# Protein content of unstimulated control RAW 264.7 mouse macrophages (rows 1–276 of 2769)

RAW 264.7 is a mouse macrophage cell line widely used to study innate immune signalling. These cells carried a control shRNA, leaving GIV (girdin, encoded by Ccdc88a) intact. They were left unstimulated and serve as the reference state in work on how GIV partners with NOD2, the cytosolic sensor of the bacterial cell-wall fragment muramyl dipeptide.

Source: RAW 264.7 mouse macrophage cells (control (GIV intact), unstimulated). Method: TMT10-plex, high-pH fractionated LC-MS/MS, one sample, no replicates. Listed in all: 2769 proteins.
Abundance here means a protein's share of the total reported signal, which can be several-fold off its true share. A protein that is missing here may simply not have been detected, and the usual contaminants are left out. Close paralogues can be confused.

* Vim, Vimentin: 130000 ppm
* Ctsd, Cathepsin D: 50000 ppm
* Gpnmb, Transmembrane glycoprotein NMB: 49000 ppm
* Calr, Calreticulin: 30000 ppm
* Ahnak, Protein Ahnak: 20000 ppm
* Atp5f1b, ATP synthase F(1) complex catalytic subunit beta, mitochondrial: 16000 ppm
* Pdia3, Protein disulfide-isomerase A3: 14000 ppm
* Fabp5, Fatty acid-binding protein 5: 14000 ppm
* Lmna, Prelamin-A/C: 13000 ppm
* Hspa5, Endoplasmic reticulum chaperone BiP: 12000 ppm
* Ctsb, Cathepsin B: 12000 ppm
* Ppib, Peptidyl-prolyl cis-trans isomerase B: 11000 ppm
* Hsp90b1, Endoplasmin: 9600 ppm
* P4hb, Protein disulfide-isomerase: 9100 ppm
* Lgals3, Galectin-3: 8800 ppm
* Hspe1, 10 kDa heat shock protein, mitochondrial: 8700 ppm
* C3, Complement C3: 8000 ppm
* Calm1, Calmodulin: 7200 ppm
* Prdx1, Peroxiredoxin-1: 7000 ppm
* Anxa5, Annexin A5: 6700 ppm
* Atp5f1a, ATP synthase F(1) complex subunit alpha, mitochondrial: 6600 ppm
* Msn, Moesin: 6500 ppm
* Hnrnpa2b1, Heterogeneous nuclear ribonucleoproteins A2/B1: 5600 ppm
* Plec, Plectin: 5500 ppm
* Pdia6, Protein disulfide-isomerase A6: 5400 ppm
* Eno1, Alpha-enolase: 5400 ppm
* H1-2, Histone H1.2: 4800 ppm
* Arg1, Arginase-1: 4600 ppm
* Anxa2, Annexin A2: 4500 ppm
* Hspa8, Heat shock cognate 71 kDa protein: 4500 ppm
* Lrpap1, Alpha-2-macroglobulin receptor-associated protein: 4400 ppm
* Pdia4, Protein disulfide-isomerase A4: 4400 ppm
* Hspd1, 60 kDa heat shock protein, mitochondrial: 4300 ppm
* Npc2, NPC intracellular cholesterol transporter 2: 4300 ppm
* Basp1, Brain acid soluble protein 1: 4200 ppm
* Capg, Macrophage-capping protein: 4200 ppm
* Eef1a1, Elongation factor 1-alpha 1: 3900 ppm
* Ctss, Cathepsin S: 3700 ppm
* Rplp2, Large ribosomal subunit protein P2: 3700 ppm
* Ncl, Nucleolin: 3600 ppm
* Nucb1, Nucleobindin-1: 3400 ppm
* Cap1, Adenylyl cyclase-associated protein 1: 3200 ppm
* Lsp1, Lymphocyte-specific protein 1: 3100 ppm
* Ctsz, Cathepsin Z: 3100 ppm
* Arhgdia, Rho GDP-dissociation inhibitor 1: 3100 ppm
* Lamp1, Lysosome-associated membrane glycoprotein 1: 3000 ppm
* Tpm4, Tropomyosin alpha-4 chain: 3000 ppm
* Rpl27, Large ribosomal subunit protein eL27: 2600 ppm
* H1-5, Histone H1.5: 2600 ppm
* Anxa1, Annexin A1: 2600 ppm
* Hnrnpk, Heterogeneous nuclear ribonucleoprotein K: 2500 ppm
* Hyou1, Hypoxia up-regulated protein 1: 2400 ppm
* Iqgap1, Ras GTPase-activating-like protein IQGAP1: 2400 ppm
* Cotl1, Coactosin-like protein: 2300 ppm
* Rrbp1, Ribosome-binding protein 1: 2300 ppm
* Rps19, Small ribosomal subunit protein eS19: 2300 ppm
* Mdh2, Malate dehydrogenase, mitochondrial: 2200 ppm
* Tln1, Talin-1: 2200 ppm
* Pgk1, Phosphoglycerate kinase 1: 2100 ppm
* Lmnb1, Lamin-B1: 2100 ppm
* Creg1, Protein CREG1: 2000 ppm
* Grn, Progranulin: 2000 ppm
* Mydgf, Myeloid-derived growth factor: 1900 ppm
* Pkm, Pyruvate kinase PKM: 1900 ppm
* Calu, Calumenin: 1900 ppm
* Ahnak2, Protein Ahnak2: 1900 ppm
* Lamp2, Lysosome-associated membrane glycoprotein 2: 1800 ppm
* Flna, Filamin-A: 1800 ppm
* H1-1, Histone H1.1: 1800 ppm
* H4c1, Histone H4: 1800 ppm
* Txn, Thioredoxin: 1800 ppm
* Vdac1, Non-selective voltage-gated ion channel VDAC1: 1700 ppm
* Psap, Prosaposin: 1700 ppm
* Tpm3-rs7, Protein Tpm3-rs7: 1700 ppm
* Hsp90ab1, Heat shock protein HSP 90-beta: 1700 ppm
* Ctsa, Lysosomal protective protein: 1700 ppm
* Anpep, Aminopeptidase N: 1600 ppm
* Hexb, Beta-hexosaminidase subunit beta: 1600 ppm
* Esyt1, Extended synaptotagmin-1: 1500 ppm
* Myh9, Myosin-9: 1500 ppm
* Glud1, Glutamate dehydrogenase 1, mitochondrial: 1500 ppm
* Arpc2, Actin-related protein 2/3 complex subunit 2: 1500 ppm
* Rpl5, Large ribosomal subunit protein uL18: 1500 ppm
* Prkcsh, Glucosidase 2 subunit beta: 1400 ppm
* Gm2a, Ganglioside GM2 activator: 1400 ppm
* Rps8, Small ribosomal subunit protein eS8: 1400 ppm
* Hnrnpd, Heterogeneous nuclear ribonucleoprotein D0: 1400 ppm
* Aldh2, Aldehyde dehydrogenase, mitochondrial: 1400 ppm
* Hnrnpf, Heterogeneous nuclear ribonucleoprotein F: 1400 ppm
* Hspa9, Stress-70 protein, mitochondrial: 1400 ppm
* Etfa, Electron transfer flavoprotein subunit alpha, mitochondrial: 1300 ppm
* Hnrnpu, Heterogeneous nuclear ribonucleoprotein U: 1300 ppm
* Hnrnpm, Heterogeneous nuclear ribonucleoprotein M: 1300 ppm
* Rpl8, Large ribosomal subunit protein uL2: 1300 ppm
* Rps3a, Small ribosomal subunit protein eS1: 1300 ppm
* Fabp4, Fatty acid-binding protein, adipocyte: 1300 ppm
* Anxa3, Annexin A3: 1300 ppm
* Gusb, Beta-glucuronidase: 1300 ppm
* Atp6v1a, V-type proton ATPase catalytic subunit A: 1300 ppm
* Akr1a1, Aldo-keto reductase family 1 member A1: 1200 ppm
* Ctsl, Procathepsin L: 1200 ppm
* Eif4b, Eukaryotic translation initiation factor 4B: 1200 ppm
* Tra2b, Transformer-2 protein homolog beta: 1200 ppm
* Ezr, Ezrin: 1200 ppm
* Thrap3, Thyroid hormone receptor-associated protein 3: 1200 ppm
* Scpep1, Retinoid-inducible serine carboxypeptidase: 1100 ppm
* Hnrnpc, Heterogeneous nuclear ribonucleoproteins C1/C2: 1100 ppm
* Ckap4, Cytoskeleton-associated protein 4: 1100 ppm
* Arhgdib, Rho GDP-dissociation inhibitor 2: 1100 ppm
* Lmnb2, Lamin-B2: 1100 ppm
* Arhgap25, Rho GTPase-activating protein 25: 1100 ppm
* Atp5f1d, ATP synthase F(1) complex subunit delta, mitochondrial: 1100 ppm
* Clip1, CAP-Gly domain-containing linker protein 1: 1100 ppm
* Efhd2, EF-hand domain-containing protein D2: 1100 ppm
* Tkt, Transketolase: 1100 ppm
* Gns, N-acetylglucosamine-6-sulfatase: 1100 ppm
* Lgals3bp, Galectin-3-binding protein: 1100 ppm
* Srsf1, Serine/arginine-rich splicing factor 1: 1000 ppm
* Rps9, Small ribosomal subunit protein uS4: 1000 ppm
* Atp5if1, ATPase inhibitor, mitochondrial: 1000 ppm
* Serpinb6, Serpin B6: 1000 ppm
* Taldo1, Transaldolase: 1000 ppm
* Hadhb, Trifunctional enzyme subunit beta, mitochondrial: 1000 ppm
* Rpl31, Large ribosomal subunit protein eL31: 1000 ppm
* Serpinh1, Serpin H1: 980 ppm
* Canx, Calnexin: 970 ppm
* Itgam, Integrin alpha-M: 970 ppm
* Gsn, Gelsolin: 960 ppm
* Apoe, Apolipoprotein E: 940 ppm
* Tpr, Nucleoprotein TPR: 930 ppm
* Hsp90aa1, Heat shock protein HSP 90-alpha: 930 ppm
* Clint1, Clathrin interactor 1: 920 ppm
* Cndp2, Cytosolic non-specific dipeptidase: 920 ppm
* Anxa4, Annexin A4: 910 ppm
* Lpl, Lipoprotein lipase: 900 ppm
* Ptma, Prothymosin alpha: 890 ppm
* Phb2, Prohibitin-2: 890 ppm
* Rpl4, Large ribosomal subunit protein uL4: 890 ppm
* Eif3a, Eukaryotic translation initiation factor 3 subunit A: 860 ppm
* Hal, Histidine ammonia-lyase: 860 ppm
* Srsf2, Serine/arginine-rich splicing factor 2: 850 ppm
* Hmgb1, High mobility group protein B1: 840 ppm
* Hexa, Beta-hexosaminidase subunit alpha: 840 ppm
* Slc25a5, ADP/ATP translocase 2: 840 ppm
* Tpi1, Triosephosphate isomerase: 830 ppm
* Ugp2, UTP--glucose-1-phosphate uridylyltransferase: 820 ppm
* H1-4, Histone H1.4: 820 ppm
* Hmgn2, Non-histone chromosomal protein HMG-17: 810 ppm
* Park7, Parkinson disease protein 7 homolog: 810 ppm
* Hsd17b4, Peroxisomal multifunctional enzyme type 2: 810 ppm
* Vdac2, Non-selective voltage-gated ion channel VDAC2: 810 ppm
* Sfpq, Splicing factor, proline- and glutamine-rich: 810 ppm
* Capzb, F-actin-capping protein subunit beta: 810 ppm
* Hcls1, Hematopoietic lineage cell-specific protein: 810 ppm
* S100a4, Protein S100-A4: 800 ppm
* Rps6, Small ribosomal subunit protein eS6: 790 ppm
* Ldha, L-lactate dehydrogenase A chain: 790 ppm
* Rpl35a, Large ribosomal subunit protein eL33: 790 ppm
* Man2b1, Lysosomal alpha-mannosidase: 790 ppm
* Tagln2, Transgelin-2: 790 ppm
* Myof, Myoferlin: 780 ppm
* Pfn1, Profilin-1: 780 ppm
* Vat1, Synaptic vesicle membrane protein VAT-1 homolog: 770 ppm
* Eef2, Elongation factor 2: 770 ppm
* Lgals1, Galectin-1: 760 ppm
* Arpc5, Actin-related protein 2/3 complex subunit 5: 750 ppm
* Hnrnpab, Heterogeneous nuclear ribonucleoprotein A/B: 750 ppm
* Tpt1, Translationally-controlled tumor protein: 750 ppm
* Map4, Microtubule-associated protein 4: 740 ppm
* Pgam1, Phosphoglycerate mutase 1: 730 ppm
* Clta, Clathrin light chain A: 730 ppm
* Dpp7, Dipeptidyl peptidase 2: 730 ppm
* Got2, Aspartate aminotransferase, mitochondrial: 730 ppm
* Uqcrc2, Cytochrome b-c1 complex subunit 2, mitochondrial: 720 ppm
* Actr2, Actin-related protein 2: 720 ppm
* Grb2, Growth factor receptor-bound protein 2: 720 ppm
* Macroh2a1, Core histone macro-H2A.1: 710 ppm
* Myl6, Myosin light polypeptide 6: 700 ppm
* Apobr, Apolipoprotein B receptor: 700 ppm
* Arpc1b, Actin-related protein 2/3 complex subunit 1B: 700 ppm
* Snx2, Sorting nexin-2: 700 ppm
* Ehd4, EH domain-containing protein 4: 700 ppm
* Rbmxl1, RNA binding motif protein, X-linked-like-1: 700 ppm
* Epb41l2, Band 4.1-like protein 2: 690 ppm
* Lyz2, Lysozyme C-2: 690 ppm
* Dnajb11, DnaJ homolog subfamily B member 11: 690 ppm
* Cnpy3, Protein canopy homolog 3: 680 ppm
* Idh1, Isocitrate dehydrogenase [NADP] cytoplasmic: 680 ppm
* Hdlbp, Vigilin: 680 ppm
* Immt, MICOS complex subunit Mic60: 680 ppm
* Dld, Dihydrolipoyl dehydrogenase, mitochondrial: 670 ppm
* Clasp1, CLIP-associating protein 1: 670 ppm
* Coro1a, Coronin-1A: 670 ppm
* Cox4i1, Cytochrome c oxidase subunit 4 isoform 1, mitochondrial: 660 ppm
* Mfge8, Lactadherin: 660 ppm
* Ndufa4, Cytochrome c oxidase subunit NDUFA4: 660 ppm
* Septin2, Septin-2: 660 ppm
* Cfl1, Cofilin-1: 650 ppm
* B2m, Beta-2-microglobulin: 650 ppm
* Rpl7, Large ribosomal subunit protein uL30: 650 ppm
* Wdr1, WD repeat-containing protein 1: 640 ppm
* Dnajc8, DnaJ homolog subfamily C member 8: 640 ppm
* Rps3, Small ribosomal subunit protein uS3: 640 ppm
* Cmpk1, UMP-CMP kinase: 630 ppm
* Capza2, F-actin-capping protein subunit alpha-2: 630 ppm
* Erp29, Endoplasmic reticulum resident protein 29: 630 ppm
* Sod1, Superoxide dismutase [Cu-Zn]: 630 ppm
* Fh, Fumarate hydratase, mitochondrial: 620 ppm
* Lasp1, LIM and SH3 domain protein 1: 620 ppm
* Gpx1, Glutathione peroxidase 1: 620 ppm
* Eef1b, Elongation factor 1-beta: 620 ppm
* Gm20390, Nucleoside diphosphate kinase: 610 ppm
* Capza1, F-actin-capping protein subunit alpha-1: 610 ppm
* Mpeg1, Macrophage-expressed gene 1 protein: 610 ppm
* Srsf6, Serine/arginine-rich splicing factor 6: 610 ppm
* Hmox2, Heme oxygenase 2: 610 ppm
* Mdh1, Malate dehydrogenase, cytoplasmic: 610 ppm
* Ddost, Dolichyl-diphosphooligosaccharide--protein glycosyltransferase 48 kDa subunit: 600 ppm
* Ctsc, Dipeptidyl peptidase 1: 600 ppm
* Lcp1, Plastin-2: 600 ppm
* H1-0, Histone H1.0: 600 ppm
* Pitpna, Phosphatidylinositol transfer protein alpha isoform: 600 ppm
* Atp6v1b2, V-type proton ATPase subunit B, brain isoform: 590 ppm
* Rpn1, Dolichyl-diphosphooligosaccharide--protein glycosyltransferase subunit 1: 590 ppm
* Mvp, Major vault protein: 580 ppm
* Idh2, Isocitrate dehydrogenase [NADP], mitochondrial: 580 ppm
* Ganab, Neutral alpha-glucosidase AB: 580 ppm
* Dnase2, Deoxyribonuclease-2-alpha: 580 ppm
* Dnajc3, DnaJ homolog subfamily C member 3: 580 ppm
* Washc2, WASH complex subunit 2: 580 ppm
* Ppia, Peptidyl-prolyl cis-trans isomerase A: 580 ppm
* Raly, RNA-binding protein Raly: 570 ppm
* Lbr, Delta(14)-sterol reductase LBR: 570 ppm
* Vcl, Vinculin: 570 ppm
* Rpl27a, Large ribosomal subunit protein uL15: 570 ppm
* Rpl3, Large ribosomal subunit protein uL3: 560 ppm
* Psma7, Proteasome subunit alpha type-7: 560 ppm
* Ywhae, 14-3-3 protein epsilon: 560 ppm
* Srsf7, Serine/arginine-rich splicing factor 7: 560 ppm
* Rab14, Ras-related protein Rab-14: 560 ppm
* Flnb, Filamin-B: 550 ppm
* Rpl26, Large ribosomal subunit protein uL24: 550 ppm
* Cd84, SLAM family member 5: 550 ppm
* Nono, Non-POU domain-containing octamer-binding protein: 550 ppm
* Fus, RNA-binding protein FUS: 550 ppm
* Naca, Nascent polypeptide-associated complex subunit alpha, muscle-specific form: 540 ppm
* Set, Protein SET: 540 ppm
* Scp2, Sterol carrier protein 2: 540 ppm
* Nudc, Nuclear migration protein nudC: 540 ppm
* Nucb2, Nucleobindin-2: 540 ppm
* Rheb, GTP-binding protein Rheb: 540 ppm
* Snrnp70, U1 small nuclear ribonucleoprotein 70 kDa: 540 ppm
* Hp1bp3, Heterochromatin protein 1-binding protein 3: 530 ppm
* Evl, Ena/VASP-like protein: 530 ppm
* Rack1, Small ribosomal subunit protein RACK1: 530 ppm
* Rab7a, Ras-related protein Rab-7a: 530 ppm
* Atp5f1c, ATP synthase F(1) complex subunit gamma, mitochondrial: 530 ppm
* Vcp, Transitional endoplasmic reticulum ATPase: 520 ppm
* Ppt1, Palmitoyl-protein thioesterase 1: 520 ppm
* Oxct1, Succinyl-CoA:3-ketoacid coenzyme A transferase 1, mitochondrial: 520 ppm
* Rpl21, Large ribosomal subunit protein eL21: 520 ppm
* Caprin1, Caprin-1: 520 ppm
* Des, Desmin: 520 ppm
* Rnh1, Ribonuclease inhibitor: 520 ppm
* Itsn1, Intersectin-1: 520 ppm
* Dctn2, Dynactin subunit 2: 520 ppm
* Rpl13, Large ribosomal subunit protein eL13: 510 ppm
* Etfb, Electron transfer flavoprotein subunit beta: 510 ppm
* Acbd3, Golgi resident protein GCP60: 510 ppm
* Pgd, 6-phosphogluconate dehydrogenase, decarboxylating: 510 ppm
* Lima1, LIM domain and actin-binding protein 1: 500 ppm
* Itgb2, Integrin beta-2: 500 ppm
* Acadm, Medium-chain specific acyl-CoA dehydrogenase, mitochondrial: 500 ppm
* Fyb1, FYN-binding protein 1: 500 ppm
* Cbr2, Carbonyl reductase [NADPH] 2: 500 ppm
* Rps20, Small ribosomal subunit protein uS10: 490 ppm

Lysosomal proteins rank high, including cathepsins D, B, S and Z, together with Gpnmb, galectin-3, Npc2 and Lamp1, which fits the phagocytic, lysosome-rich character of macrophages. Endoplasmic reticulum chaperones and folding enzymes such as calreticulin, BiP, endoplasmin and several protein disulfide-isomerases are also prominent. Myeloid markers including arginase-1, macrophage-capping protein and Lsp1 are also detected.